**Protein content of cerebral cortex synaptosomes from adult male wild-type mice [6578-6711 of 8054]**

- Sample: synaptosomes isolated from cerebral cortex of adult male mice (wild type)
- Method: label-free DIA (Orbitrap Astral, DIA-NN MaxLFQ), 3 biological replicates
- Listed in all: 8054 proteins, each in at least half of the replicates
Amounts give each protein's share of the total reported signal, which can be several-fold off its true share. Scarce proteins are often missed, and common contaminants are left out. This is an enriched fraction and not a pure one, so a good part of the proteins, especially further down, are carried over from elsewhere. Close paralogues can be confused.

| Rank | Symbol | Accession | Name | Abundance (ppm) | Detected in | Known location |
| --- | --- | --- | --- | --- | --- | --- |
| 6578 | Eeig1 | Q78T81 | Early estrogen-induced gene 1 protein | 1.3 | 3/3 | nucleus and cytoplasm |
| 6579 | Syt10 | Q9R0N4 | Synaptotagmin-10 | 1.3 | 3/3 | cytoplasmic vesicle and secretory vesicle membrane |
| 6580 | Gpr180 | Q8BPS4 | Integral membrane protein GPR180 | 1.3 | 3/3 | membrane |
| 6581 | Tlk2 | O55047 | Serine/threonine-protein kinase tousled-like 2 | 1.3 | 3/3 | nucleus and nucleoplasm |
| 6582 | H2-Q10 | P01898 | H-2 class I histocompatibility antigen, Q10 alpha chain | 1.3 | 3/3 | membrane |
| 6583 | Rasd2 | P63032 | GTP-binding protein Rhes | 1.3 | 3/3 | cell membrane |
| 6584 | Sike1 | Q9CPR7 | Suppressor of IKBKE 1 | 1.3 | 3/3 | cytoplasm |
| 6585 | Zmiz2 | Q8CIE2 | Zinc finger MIZ domain-containing protein 2 | 1.3 | 3/3 | nucleus |
| 6586 | Lsm11 | Q8BUV6 | U7 snRNA-associated Sm-like protein LSm11 | 1.3 | 2/3 | nucleus |
| 6587 | Fam117b | Q3U3E2 | Protein FAM117B | 1.3 | 3/3 |  |
| 6588 | Rbfa | Q6P3B9 | Putative ribosome-binding factor A, mitochondrial | 1.3 | 3/3 | mitochondrion |
| 6589 | Fam219a | Q9D772 | Protein FAM219A | 1.3 | 3/3 |  |
| 6590 | Neurl1 | Q923S6 | E3 ubiquitin-protein ligase NEURL1 | 1.3 | 3/3 | cytoplasm and perinuclear region |
| 6591 | Rhbdd3 | Q8BP97 | Rhomboid domain-containing protein 3 | 1.3 | 3/3 | membrane |
| 6592 | Heatr3 | Q8BQM4 | HEAT repeat-containing protein 3 | 1.3 | 3/3 |  |
| 6593 | Actr8 | Q8R2S9 | Actin-related protein 8 | 1.3 | 3/3 | nucleus and chromosome |
| 6594 | Srek1 | Q8BZX4 | Splicing regulatory glutamine/lysine-rich protein 1 | 1.2 | 3/3 | nucleus |
| 6595 | Xylb | Q3TNA1 | Xylulose kinase | 1.2 | 3/3 |  |
| 6596 | Bysl | O54825 | Bystin | 1.2 | 3/3 | cytoplasm and nucleus |
| 6597 | Slc31a1 | Q8K211 | High affinity copper uptake protein 1 | 1.2 | 3/3 | cell membrane and early endosome membrane |
| 6598 | Tmub2 | Q3V209 | Transmembrane and ubiquitin-like domain-containing protein 2 | 1.2 | 3/3 | membrane |
| 6599 | Plekha2 | Q9ERS5 | Pleckstrin homology domain-containing family A member 2 | 1.2 | 3/3 | cytoplasm and cell membrane |
| 6600 | Selenos | Q9BCZ4 | Selenoprotein S | 1.2 | 3/3 | endoplasmic reticulum and cytoplasm |
| 6601 | Slc41a3 | Q921R8 | Solute carrier family 41 member 3 | 1.2 | 3/3 | mitochondrion |
| 6602 | Cstf3 | Q99LI7 | Cleavage stimulation factor subunit 3 | 1.2 | 3/3 | nucleus |
| 6603 | Mtrf1 | Q8K126 | Peptide chain release factor 1, mitochondrial | 1.2 | 3/3 | mitochondrion |
| 6604 | Nab2 | Q61127 | NGFI-A-binding protein 2 | 1.2 | 3/3 | nucleus |
| 6605 | Capn15 | Q9JLG8 | Calpain-15 | 1.2 | 3/3 |  |
| 6606 | Armcx4 | Armcx4 |  | 1.2 | 3/3 |  |
| 6607 | Dnajc15 | Q78YY6 | DnaJ homolog subfamily C member 15 | 1.2 | 3/3 | mitochondrion |
| 6608 | Zkscan16 | Zkscan16 |  | 1.2 | 3/3 |  |
| 6609 | Tspan33 | Q8R3S2 | Tetraspanin-33 | 1.2 | 3/3 | cell membrane and cell junction |
| 6610 | Ca5b | Q9QZA0 | Carbonic anhydrase 5B, mitochondrial | 1.2 | 3/3 | mitochondrion |
| 6611 | Ripor2 | Q80U16 | Rho family-interacting cell polarization regulator 2 | 1.2 | 3/3 | cytoplasm and cytoskeleton |
| 6612 | Pacc1 | Q9D771 | Proton-activated chloride channel | 1.2 | 3/3 | cell membrane |
| 6613 | Pno1 | Q9CPS7 | RNA-binding protein PNO1 | 1.2 | 2/3 | nucleus and nucleolus |
| 6614 | Cry2 | Q9R194 | Cryptochrome-2 | 1.2 | 3/3 | cytoplasm and nucleus |
| 6615 | Cdh22 | Q9WTP5 | Cadherin-22 | 1.2 | 3/3 | cell membrane |
| 6616 | Pigg | Pigg |  | 1.2 | 3/3 |  |
| 6617 | Pnpla7 | A2AJ88 | Patatin-like phospholipase domain-containing protein 7 | 1.2 | 3/3 | endoplasmic reticulum and lipid droplet |
| 6618 | Wac | Q924H7 | WW domain-containing adapter protein with coiled-coil | 1.2 | 2/3 | nucleus |
| 6619 | Ppig | A2AR02 | Peptidyl-prolyl cis-trans isomerase G | 1.2 | 3/3 | nucleus |
| 6620 | Trpc4ap | Q9JLV2 | Short transient receptor potential channel 4-associated protein | 1.2 | 3/3 | cytoplasm and perinuclear region |
| 6621 | Chac2 | Q9CQG1 | Putative glutathione-specific gamma-glutamylcyclotransferase 2 | 1.2 | 3/3 | cytoplasm and cytosol |
| 6622 | Casp6 | O08738 | Caspase-6 | 1.2 | 3/3 | cytoplasm and nucleus |
| 6623 | Plpp7 | Q91WB2 | Inactive phospholipid phosphatase 7 | 1.2 | 3/3 | nucleus and endoplasmic reticulum |
| 6624 | Nxf1 | Q99JX7 | Nuclear RNA export factor 1 | 1.2 | 3/3 | nucleus and nucleoplasm |
| 6625 | Spats2l | Q91WJ7 | SPATS2-like protein | 1.2 | 3/3 | cytoplasm and nucleus |
| 6626 | Sema4f | Q9Z123 | Semaphorin-4F | 1.2 | 3/3 | cell membrane and postsynaptic density |
| 6627 | Lrch2 | Q3UMG5 | Leucine-rich repeat and calponin homology domain-containing protein 2 | 1.2 | 3/3 |  |
| 6628 | Siah1a | P61092 | E3 ubiquitin-protein ligase SIAH1A | 1.2 | 3/3 | cytoplasm and nucleus |
| 6629 | Bicd1 | Q8BR07 | Protein bicaudal D homolog 1 | 1.2 | 3/3 | Golgi |
| 6630 | Secisbp2l | Q6A098 | Selenocysteine insertion sequence-binding protein 2-like | 1.2 | 3/3 |  |
| 6631 | Slc5a6 | Q5U4D8 | Sodium-dependent multivitamin transporter | 1.2 | 3/3 | cell membrane and apical cell membrane |
| 6632 | Was | P70315 | Actin nucleation-promoting factor WAS | 1.2 | 3/3 | cytoplasm and cytoskeleton |
| 6633 | Stard3 | Q61542 | StAR-related lipid transfer protein 3 | 1.2 | 3/3 | late endosome membrane |
| 6634 | Rab11fip4 | Q8BQP8 | Rab11 family-interacting protein 4 | 1.2 | 3/3 | recycling endosome membrane and cleavage furrow |
| 6635 | Ctc1 | Q5SUQ9 | CST complex subunit CTC1 | 1.2 | 3/3 | nucleus and chromosome |
| 6636 | Tmem25 | Q9DCF1 | Transmembrane protein 25 | 1.2 | 3/3 | late endosome and lysosome |
| 6637 | Psmb10 | O35955 | Proteasome subunit beta type-10 | 1.2 | 3/3 | cytoplasm and nucleus |
| 6638 | Larp4 | Q8BWW4 | La-related protein 4 | 1.2 | 3/3 | cytoplasm and stress granule |
| 6639 | Shc2 | Q8BMC3 | SHC-transforming protein 2 | 1.2 | 3/3 |  |
| 6640 | Ppp2r1b | Q7TNP2 | Serine/threonine-protein phosphatase 2A 65 kDa regulatory subunit A beta isoform | 1.2 | 3/3 |  |
| 6641 | Bmpr1a | P36895 | Bone morphogenetic protein receptor type-1A | 1.2 | 3/3 | cell membrane and cell surface |
| 6642 | Dipk1b | Q99ML4 | Divergent protein kinase domain 1B | 1.2 | 3/3 | endoplasmic reticulum |
| 6643 | Srsf11 | Srsf11 |  | 1.2 | 3/3 |  |
| 6644 | Itih2 | Q61703 | Inter-alpha-trypsin inhibitor heavy chain H2 | 1.2 | 3/3 | secreted |
| 6645 | Lrch1 | P62046 | Leucine-rich repeat and calponin homology domain-containing protein 1 | 1.2 | 3/3 | cytoplasm |
| 6646 | Rftn1 | Q6A0D4 | Raftlin | 1.2 | 3/3 | cell membrane and cytoplasm |
| 6647 | Edem3 | Q2HXL6 | ER degradation-enhancing alpha-mannosidase-like protein 3 | 1.2 | 3/3 | endoplasmic reticulum |
| 6648 | Oprm1 | P42866 | Mu-type opioid receptor | 1.2 | 3/3 | cell membrane and cell projection |
| 6649 | Cdk4 | P30285 | Cyclin-dependent kinase 4 | 1.2 | 3/3 | cytoplasm and nucleus |
| 6650 | Dyrk1b | Q9Z188 | Dual specificity tyrosine-phosphorylation-regulated kinase 1B | 1.2 | 3/3 | nucleus and nucleolus |
| 6651 | Mapk8ip2 | Q9ERE9 | C-Jun-amino-terminal kinase-interacting protein 2 | 1.2 | 3/3 | cytoplasm |
| 6652 | Pcnx3 | Q8VI59 | Pecanex-like protein 3 | 1.2 | 3/3 | membrane |
| 6653 | Slc39a9 | Q8BFU1 | Zinc transporter ZIP9 | 1.2 | 3/3 | Golgi and cell membrane |
| 6654 | Gemin6 | Q9CX53 | Gem-associated protein 6 | 1.2 | 3/3 | nucleus and nucleoplasm |
| 6655 | Pus1 | Q9WU56 | Pseudouridylate synthase 1 homolog | 1.2 | 3/3 | nucleus and cytoplasm |
| 6656 | Kct2 | Q8K201 | Keratinocyte-associated transmembrane protein 2 | 1.2 | 3/3 | membrane |
| 6657 | Mthfd2l | D3YZG8 | Bifunctional methylenetetrahydrofolate dehydrogenase/cyclohydrolase 2, mitochondrial | 1.2 | 3/3 | mitochondrion |
| 6658 | Ints3 | Q7TPD0 | Integrator complex subunit 3 | 1.2 | 3/3 | nucleus and cytoplasm |
| 6659 | Sart1 | Q9Z315 | U4/U6.U5 tri-snRNP-associated protein 1 | 1.2 | 3/3 | nucleus |
| 6660 | Nhsl3 | A2A7S8 | NHS-like protein 3 | 1.2 | 3/3 |  |
| 6661 | Zgpat | Q8VDM1 | Zinc finger CCCH-type with G patch domain-containing protein | 1.2 | 3/3 | nucleus |
| 6662 | Rsrc2 | A2RTL5 | Arginine/serine-rich coiled-coil protein 2 | 1.2 | 2/3 |  |
| 6663 | Nob1 | Q8BW10 | RNA-binding protein NOB1 | 1.2 | 3/3 | nucleus |
| 6664 | Igfbp4 | P47879 | Insulin-like growth factor-binding protein 4 | 1.2 | 3/3 | secreted |
| 6665 | Mta3 | Q924K8 | Metastasis-associated protein MTA3 | 1.2 | 3/3 | nucleus and cytoplasm |
| 6666 | Polr1c | P52432 | DNA-directed RNA polymerases I and III subunit RPAC1 | 1.2 | 3/3 | nucleus and cytoplasm |
| 6667 | Nudt13 | Q8JZU0 | NAD(P)H pyrophosphatase NUDT13, mitochondrial | 1.2 | 3/3 | mitochondrion |
| 6668 | Dusp12 | Q9D0T2 | Dual specificity protein phosphatase 12 | 1.2 | 3/3 | nucleus and cytoplasm |
| 6669 | Rabl2 | E9Q9D5 | Rab-like protein 2A | 1.2 | 3/3 |  |
| 6670 | Cox11 | Q6P8I6 | Cytochrome c oxidase assembly protein COX11, mitochondrial | 1.2 | 3/3 | mitochondrion |
| 6671 | Aga | Q64191 | N(4)-(beta-N-acetylglucosaminyl)-L-asparaginase | 1.2 | 3/3 | lysosome |
| 6672 | Rfc5 | Q9D0F6 | Replication factor C subunit 5 | 1.2 | 3/3 | nucleus |
| 6673 | Ttc8 | Q8VD72 | Tetratricopeptide repeat protein 8 | 1.1 | 3/3 | cytoplasm and cytoskeleton |
| 6674 | Tmem97 | Q8VD00 | Sigma intracellular receptor 2 | 1.1 | 3/3 | rough endoplasmic reticulum membrane and nucleus |
| 6675 | Slc15a4 | Q91W98 | Solute carrier family 15 member 4 | 1.1 | 3/3 | lysosome and endosome membrane |
| 6676 | Lrp11 | Q8CB67 | Low-density lipoprotein receptor-related protein 11 | 1.1 | 3/3 | membrane |
| 6677 | Map3k20 | Q9ESL4 | Mitogen-activated protein kinase kinase kinase 20 | 1.1 | 3/3 | cytoplasm and nucleus |
| 6678 | Adam15 | O88839 | Disintegrin and metalloproteinase domain-containing protein 15 | 1.1 | 3/3 | endomembrane system and cell junction |
| 6679 | Chka | O54804 | Choline kinase alpha | 1.1 | 3/3 | cytoplasm and cytosol |
| 6680 | Spns2 | Q91VM4 | Sphingosine-1-phosphate transporter SPNS2 | 1.1 | 3/3 | cell membrane and endosome membrane |
| 6681 | Cdh19 | Cdh19 |  | 1.1 | 3/3 |  |
| 6682 | Kcnk4 | O88454 | Potassium channel subfamily K member 4 | 1.1 | 3/3 | cell membrane and cell projection |
| 6683 | Larp7 | Q05CL8 | La-related protein 7 | 1.1 | 3/3 | nucleus and nucleoplasm |
| 6684 | Tmem145 | Q8C4U2 | Transmembrane protein 145 | 1.1 | 3/3 | membrane |
| 6685 | Cybrd1 | Q925G2 | Plasma membrane ascorbate-dependent reductase CYBRD1 | 1.1 | 3/3 | cell membrane and apical cell membrane |
| 6686 | Snrnp40 | Q6PE01 | U5 small nuclear ribonucleoprotein 40 kDa protein | 1.1 | 3/3 | nucleus |
| 6687 | Hk3 | Q3TRM8 | Hexokinase-3 | 1.1 | 3/3 |  |
| 6688 | Sytl5 | Q80T23 | Synaptotagmin-like protein 5 | 1.1 | 3/3 | membrane |
| 6689 | Rnf185 | Q91YT2 | E3 ubiquitin-protein ligase RNF185 | 1.1 | 3/3 | mitochondrion and endoplasmic reticulum |
| 6690 | Trp53bp1 | Trp53bp1 |  | 1.1 | 2/3 |  |
| 6691 | Nosip | Q9D6T0 | Nitric oxide synthase-interacting protein | 1.1 | 3/3 | cytoplasm and nucleus |
| 6692 | Cwc22 | Q8C5N3 | Pre-mRNA-splicing factor CWC22 homolog | 1.1 | 3/3 | nucleus |
| 6693 | Commd6 | Q3V4B5 | COMM domain-containing protein 6 | 1.1 | 3/3 | nucleus and cytoplasm |
| 6694 | S100a10 | P08207 | Protein S100-A10 | 1.1 | 2/3 |  |
| 6695 | Ecel1 | Q9JMI0 | Endothelin-converting enzyme-like 1 | 1.1 | 3/3 | membrane |
| 6696 | Msh6 | P54276 | DNA mismatch repair protein Msh6 | 1.1 | 3/3 | nucleus and chromosome |
| 6697 | Ppp1r8 | Q8R3G1 | Nuclear inhibitor of protein phosphatase 1 | 1.1 | 3/3 | nucleus |
| 6698 | Macir | Q8VEB3 | Macrophage immunometabolism regulator | 1.1 | 3/3 | cytoplasm and cell projection |
| 6699 | Peli1 | Q8C669 | E3 ubiquitin-protein ligase pellino homolog 1 | 1.1 | 3/3 | chromosome |
| 6700 | Slc22a6 | Q8VC69 | Solute carrier family 22 member 6 | 1.1 | 3/3 | basolateral cell membrane and basal cell membrane |
| 6701 | Mtcl2 | E1U8D0 | Microtubule cross-linking factor 2 | 1.1 | 3/3 | secreted and cytoplasm |
| 6702 | Dnmt1 | P13864 | DNA (cytosine-5)-methyltransferase 1 | 1.1 | 3/3 | nucleus and cytoplasm |
| 6703 | Sil1 | Q9EPK6 | Nucleotide exchange factor SIL1 | 1.1 | 3/3 | endoplasmic reticulum |
| 6704 | Casc3 | Q8K3W3 | Protein CASC3 | 1.1 | 3/3 | cytoplasm and perinuclear region |
| 6705 | Slc16a3 | P57787 | Monocarboxylate transporter 4 | 1.1 | 3/3 | cell membrane and basolateral cell membrane |
| 6706 | Zfyve21 | Q8VCM3 | Zinc finger FYVE domain-containing protein 21 | 1.1 | 3/3 | cell junction and focal adhesion |
| 6707 | Abca8b | Q8K440 | ABC-type organic anion transporter ABCA8B | 1.1 | 3/3 | cell membrane and basolateral cell membrane |
| 6708 | Ptms | Q9D0J8 | Parathymosin | 1.1 | 3/3 |  |
| 6709 | Hexim1 | Q8R409 | Protein HEXIM1 | 1.1 | 3/3 | nucleus and cytoplasm |
| 6710 | Ldlr | P35951 | Low-density lipoprotein receptor | 1.1 | 3/3 | cell membrane and membrane |
| 6711 | Trmt1l | A2RSY6 | tRNA (guanine(27)-N(2))-dimethyltransferase | 1.1 | 3/3 | nucleus and nucleolus |